Zea mays LOC100283919 (4-hydroxy-4-methyl-2-oxoglutarate aldolase)

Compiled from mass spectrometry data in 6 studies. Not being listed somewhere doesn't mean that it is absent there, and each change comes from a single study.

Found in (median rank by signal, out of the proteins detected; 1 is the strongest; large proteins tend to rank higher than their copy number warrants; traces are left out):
leaf	no. 280 of 1500 (3 studies, 220 to 680)
root	no. 390 of 1600 (2 studies, 240 to 550)

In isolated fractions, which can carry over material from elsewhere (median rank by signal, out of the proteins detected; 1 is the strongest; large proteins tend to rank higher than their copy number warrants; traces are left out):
root, soluble fraction	no. 200 of 1100 (1 study)

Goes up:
roots of popcorn maize seedlings of the osmotic-sensitive inbred line 1877-3 | PEG osmotic stress vs control in sensitive line | 2.5× (n=3)

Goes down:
leaves of popcorn inbred line P2 (high nitrogen use efficiency) at V6 stage | low nitrogen (10% N) vs high nitrogen (100% N) | 2.2× (n=3)